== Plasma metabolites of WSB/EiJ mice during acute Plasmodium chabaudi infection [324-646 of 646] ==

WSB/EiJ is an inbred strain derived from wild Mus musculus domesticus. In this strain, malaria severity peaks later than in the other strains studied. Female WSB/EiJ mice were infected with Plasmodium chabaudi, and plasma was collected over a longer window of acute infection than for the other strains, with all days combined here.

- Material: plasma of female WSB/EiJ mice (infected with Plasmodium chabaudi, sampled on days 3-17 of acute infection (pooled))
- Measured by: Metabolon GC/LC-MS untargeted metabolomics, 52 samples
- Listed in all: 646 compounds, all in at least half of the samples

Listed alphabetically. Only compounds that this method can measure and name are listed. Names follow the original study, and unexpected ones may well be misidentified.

metabolite	seen in
HexCer 18:1;O2/24:1 (tentative)	52/52
HexCer 38:1;O2 (tentative)	47/52
Hippuric acid	52/52
Histidine	52/52
Homoarginine	49/52
Homocitrulline	52/52
Homostachydrine (tentative)	52/52
Homovanillic acid sulfate	48/52
Hydroquinone sulfate	32/52
Hypotaurine	51/52
Imidazoleacetic acid	32/52
Imidazolepropionic acid	48/52
Iminodiacetic acid	52/52
IMP	47/52
Indole-3-carboxaldehyde	52/52
Indole-3-carboxylic acid	50/52
Indoleacetic acid	52/52
Indoleacetylcarnitine (tentative)	51/52
Indoleacetylglycine	52/52
Indoleacrylic acid	52/52
Indolelactic acid	52/52
Indolepropionic acid	52/52
Indoxyl sulfate	52/52
Inosine	52/52
Isocaproylglycine	50/52
Isocitric lactone	51/52
Isoleucine	52/52
Isovaleric acid	51/52
Itaconic acid	52/52
Kynurenic acid	52/52
Kynurenine	52/52
LacCer 18:1;O2/16:0	39/52
Lactic acid	52/52
Leucine	52/52
Linoleic acid	52/52
Linoleoyl ethanolamide	52/52
LPC 16:0	52/52
LPC 16:0 (tentative)	52/52
LPC 16:1 (tentative)	52/52
LPC 18:0	52/52
LPC 18:1	52/52
LPC 18:2	52/52
LPC 18:3 (tentative)	52/52
LPC 20:4 (tentative)	52/52
LPC 24:0	52/52
LPC P-16:0 (tentative)	52/52
LPE 16:0	52/52
LPE 18:0	52/52
LPE 18:0 (tentative)	52/52
LPE 18:1	52/52
LPE 18:2 (tentative)	52/52
LPE 20:4 (tentative)	52/52
LPE P-16:0 (tentative)	52/52
LPE P-18:0 (tentative)	52/52
LPE P-18:1 (tentative)	52/52
LPG 16:0 (tentative)	52/52
LPG 18:1 (tentative)	34/52
LPG 18:2 (tentative)	52/52
LPI 16:0	50/52
LPI 18:0	52/52
LPI 18:1	35/52
LPI 18:2 (tentative)	52/52
LPI 20:4 (tentative)	52/52
Lysine	52/52
Malic acid	52/52
Malonic acid	50/52
Mannitol or Sorbitol	52/52
Mannose	51/52
Methionine	52/52
Methionine sulfone	52/52
Methionine sulfoxide	52/52
Methyl glucopyranoside	52/52
Methyl indole-3-acetate	51/52
Methylsuccinic acid	52/52
MG 14:0	41/52
MG 16:0	52/52
MG 16:1 (tentative)	50/52
MG 17:1 (tentative)	30/52
MG 18:1	52/52
MG 18:2	52/52
MG 18:3	52/52
MG 20:2	44/52
MG 20:2 (tentative)	29/52
MG 20:3	50/52
MG 20:4	51/52
MG 22:6	48/52
myo-Inositol	34/52
Myristic acid	52/52
N,N,N-Trimethyl-5-aminovaleric acid	52/52
N,N,N-Trimethyl-alanylproline betaine	52/52
N-Acetyl-1-methylhistidine (tentative)	27/52
N-Acetyl-2-aminooctanoic acid (tentative)	52/52
N-Acetyl-3-methylhistidine (tentative)	27/52
N-Acetyl-beta-alanine	51/52
N-Acetylalanine	47/52
N-Acetylarginine	31/52
N-Acetylasparagine	51/52
N-Acetylaspartic acid	52/52
N-Acetylaspartylglutamic acid	51/52
N-Acetylcitrulline	52/52
N-Acetylglucosamine or N-Acetylgalactosamine	28/52
N-Acetylglutamic acid	52/52
N-Acetylglutamine	52/52
N-Acetylhistidine	52/52
N-Acetylhomocitrulline	52/52
N-Acetylisoleucine	52/52
N-Acetylkynurenine	52/52
N-Acetylleucine	52/52
N-Acetylmethionine	52/52
N-Acetylneuraminic acid	51/52
N-Acetylphenylalanine	52/52
N-Acetylputrescine	30/52
N-Acetylserine	52/52
N-Acetyltaurine	52/52
N-Acetylthreonine	52/52
N-Acetyltryptophan	52/52
N-Acetylvaline	52/52
N-delta-Acetylornithine	52/52
N-Formylanthranilic acid	50/52
N-Formylmethionine	52/52
N-Linoleoyltaurine (tentative)	52/52
N-Methylproline	52/52
N-Monomethylarginine	45/52
N-Oleoyltaurine	52/52
N-Palmitoyltaurine	52/52
N-Stearoyltaurine	52/52
N1-Acetylspermidine	52/52
N1-Methyl-2-pyridone-5-carboxamide	52/52
N2,N2-Dimethylguanosine	50/52
N2,N5-Diacetylornithine	52/52
N2,N6-Diacetyllysine	52/52
N4-Acetylcytidine	52/52
N6,N6,N6-Trimethyllysine	52/52
N6,N6-Dimethyllysine	28/52
N6-Acetyllysine	52/52
N6-Carbamoylthreonyladenosine	52/52
N6-Methyllysine	52/52
N6-Succinyladenosine	40/52
Nicotinamide	52/52
Nicotinamide N-oxide	46/52
Nicotinamide riboside	33/52
Nicotinic acid riboside	51/52
Nonadecanedioic acid	52/52
Nonadecanoic acid	52/52
O-Sulfotyrosine	52/52
Octadecadienedioic acid (tentative)	52/52
Octadecanedioic acid	52/52
Octadecenedioic acid (tentative)	52/52
Oleic acid or Vaccenic acid	52/52
Oleoyl ethanolamide	52/52
Ophthalmic acid	40/52
Ornithine	52/52
Orotic acid	52/52
Orotidine	52/52
p-Cresol glucuronide (tentative)	46/52
Palmitic acid	52/52
Palmitoleic acid	52/52
Palmitoyl ethanolamide	52/52
Pantothenic acid	52/52
PC 14:0/16:0	52/52
PC 14:0/20:4 (tentative)	52/52
PC 16:0/16:0	52/52
PC 16:0/16:1 (tentative)	52/52
PC 16:0/18:0	52/52
PC 16:0/18:1	52/52
PC 16:0/18:2	52/52
PC 16:0/18:3 (tentative)	52/52
PC 16:0/20:4	52/52
PC 16:0/22:6	52/52
PC 16:1/18:2 (tentative)	52/52
PC 16:1/18:3 (tentative)	51/52
PC 18:0/18:1	52/52
PC 18:0/18:2 (tentative)	52/52
PC 18:0/20:4	52/52
PC 18:0/22:6	52/52
PC 18:1/22:6 (tentative)	52/52
PC 18:2/18:2	52/52
PC 18:2/18:3 (tentative)	52/52
PC 18:2/20:4 (tentative)	52/52
PC P-16:0/16:0 (tentative)	52/52
PC P-16:0/18:1 (tentative)	52/52
PC P-16:0/18:2 (tentative)	52/52
PC P-16:0/20:4 (tentative)	52/52
PE 16:0/16:0 (tentative)	52/52
PE 16:0/18:1	52/52
PE 16:0/18:2	52/52
PE 16:0/20:4 (tentative)	52/52
PE 16:0/22:6 (tentative)	52/52
PE 18:0/18:1	52/52
PE 18:0/18:2 (tentative)	52/52
PE 18:0/20:4	52/52
PE 18:0/22:6 (tentative)	52/52
PE 18:1/18:2 (tentative)	52/52
PE 18:1/20:4 (tentative)	52/52
PE 18:1/22:6 (tentative)	52/52
PE 18:2/18:2 (tentative)	52/52
PE 18:2/20:4 (tentative)	52/52
PE P-16:0/18:1 (tentative)	52/52
PE P-16:0/18:2 (tentative)	46/52
PE P-16:0/20:4 (tentative)	52/52
PE P-18:0/18:2 (tentative)	52/52
PE P-18:0/20:4 (tentative)	52/52
Pentadecanoic acid	52/52
PG 18:0/18:1	44/52
Phenol glucuronide	42/52
Phenol sulfate	52/52
Phenylacetic acid	51/52
Phenylacetylcarnitine	49/52
Phenylacetylglycine	52/52
Phenylalanine	52/52
Phenyllactic acid	52/52
Phenylpyruvic acid	52/52
Phosphate	52/52
Phosphocholine	52/52
Phosphoethanolamine	52/52
PI 16:0/18:1 (tentative)	51/52
PI 16:0/18:2	52/52
PI 16:0/20:4 (tentative)	52/52
PI 18:0/18:2	52/52
PI 18:0/20:4	52/52
PI 18:1/20:4 (tentative)	52/52
Picolinic acid	52/52
Pimelic acid	44/52
Pipecolic acid	52/52
Pro-Hyp-Pro	52/52
Proline	52/52
Pseudouridine	52/52
Putrescine	52/52
Pyridoxal	52/52
Pyridoxamine	52/52
Pyroglutamic acid	52/52
Pyroglutamine (tentative)	36/52
Pyruvic acid	52/52
Quinic acid	42/52
Quinolinic acid	32/52
Retinal	32/52
Retinol	52/52
Riboflavin	52/52
Ribonic acid	52/52
Ribulonic acid or Xylulonic acid (tentative)	43/52
S-Adenosylhomocysteine	51/52
S-Methylcysteine	50/52
S-Sulfocysteine	52/52
Salicylic acid	45/52
Salicyluric acid	32/52
Sarcosine	52/52
Sebacic acid	52/52
Serine	52/52
Serotonin	52/52
SM 18:0;O2/16:0 (tentative)	52/52
SM 18:0;O2/22:0 (tentative)	52/52
SM 18:1;O2/16:0;O (tentative)	52/52
SM 18:1;O2/18:0	52/52
SM 18:1;O2/20:2 or SM 18:2;O2/20:1 or SM 16:1;O2/22:2 (tentative)	46/52
SM 18:1;O2/22:0 (tentative)	52/52
SM 18:1;O2/23:0 (tentative)	52/52
SM 18:1;O2/24:0	52/52
SM 18:2;O2/18:1 (tentative)	52/52
SM 18:2;O2/23:1 (tentative)	52/52
SM 18:2;O2/24:2 (tentative)	52/52
SM 31:1;O2 (tentative)	32/52
SM 32:1;O2 (tentative)	52/52
SM 32:2;O2 (tentative)	52/52
SM 33:1;O2 (tentative)	52/52
SM 34:1;O2	52/52
SM 34:2;O2 (tentative)	52/52
SM 35:1;O2	52/52
SM 36:0;O2 (tentative)	52/52
SM 36:2;O2	52/52
SM 37:1;O2 (tentative)	52/52
SM 38:0;O2 (tentative)	45/52
SM 38:1;O2 (tentative)	52/52
SM 38:2;O2 (tentative)	52/52
SM 39:1;O2 (tentative)	52/52
SM 39:2;O2 (tentative)	52/52
SM 40:2;O2 (tentative)	52/52
SM 40:3;O2 (tentative)	52/52
SM 41:2;O2 (tentative)	52/52
SM 42:2;O2 (tentative)	52/52
SM 42:3;O2 (tentative)	52/52
SM 43:1;O2 (tentative)	52/52
Spermidine	52/52
Sphingadienine	52/52
Sphinganine	52/52
Sphinganine 1-phosphate	52/52
Sphingosine	52/52
Sphingosine 1-phosphate	52/52
Stachydrine	52/52
Stearic acid	52/52
Stearidonic acid	52/52
Stearoyl ethanolamide	52/52
Suberic acid	42/52
Succinic acid	52/52
Succinylcarnitine	47/52
Sulfate (tentative)	52/52
Taurine	52/52
Taurocholenate sulfate (tentative)	50/52
Tetradecadienedioic acid (tentative)	52/52
Tetradecanedioic acid	52/52
Thiamine	52/52
Thioproline	52/52
Threonic acid	52/52
Threonine	52/52
Thymidine	52/52
Thymine	43/52
Thyroxine	52/52
Tiglylcarnitine	49/52
Tiglylglycine	52/52
trans-4-Hydroxyproline	52/52
Trigonelline	52/52
Trimethylamine N-oxide	52/52
Tryptophan	52/52
Tyrosine	52/52
Undecanedioic acid	31/52
Uracil	52/52
Urea	52/52
Uric acid	52/52
Uridine	52/52
Ursocholic acid	43/52
Valerylglycine	52/52
Valine	52/52
Xanthosine	52/52
Xanthurenic acid	47/52